## Staphylococcus aureus rplU, Large ribosomal subunit protein bL21

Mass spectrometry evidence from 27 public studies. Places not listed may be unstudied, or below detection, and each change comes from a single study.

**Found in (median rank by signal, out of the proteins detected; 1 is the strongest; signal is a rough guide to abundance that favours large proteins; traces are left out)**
  cultured cells; rank 72 of 1300 (22 studies, middle half 39 to 140)

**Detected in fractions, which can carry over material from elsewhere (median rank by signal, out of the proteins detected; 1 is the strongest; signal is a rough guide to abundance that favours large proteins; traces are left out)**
  cultured cells, culture medium; rank 73 of 590 (3 studies, 40 to 94)
  cultured cells, cytoplasm; rank 100 of 730 (1 study)
  cultured cells, cell surface; rank 120 of 560 (3 studies, 27 to 160)

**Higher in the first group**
  Staphylococcus aureus Newman cells recovered from titanium discs after 24 h | nanopillar surface NW-850-5 vs smooth titanium control surface | 1.7x (n=3)
  Staphylococcus aureus USA300 JE2 strains grown in Mueller-Hinton broth | monensin-resistant mutant 2 vs susceptible parent strain | 1.3x (n=2)
  Staphylococcus aureus USA300 JE2 strains grown in Mueller-Hinton broth | monensin-resistant mutant 3 vs susceptible parent strain | 1.3x (n=2)
  Staphylococcus aureus USA300 JE2 strains grown in Mueller-Hinton broth | monensin-resistant mutant 4 vs susceptible parent strain | 1.5x (n=2)

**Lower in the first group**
  secreted proteins from Staphylococcus aureus USA300 LAC cultures grown in TSB | 16 h vs 3 h of growth | 2.7x (n=4)
  Staphylococcus aureus USA300 JE2 cultures in BHI broth | cefazolin (16 µg/mL) vs untreated | 2x (n=3)
  Staphylococcus aureus JE2 (MRSA) cultures grown on agar | growth on bovine serum vs growth on BHI | 2.4x (n=5)
  Staphylococcus aureus JE2 (MRSA) cultures grown on agar | growth in milk vs growth on BHI | 2.4x (n=5)

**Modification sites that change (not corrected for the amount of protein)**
  T32 phosphorylation (Q2FXS8): Staphylococcus aureus NCTC 8325 cells | stp deletion vs wild type, both at pH 5.5 | 3.8x higher (n=4)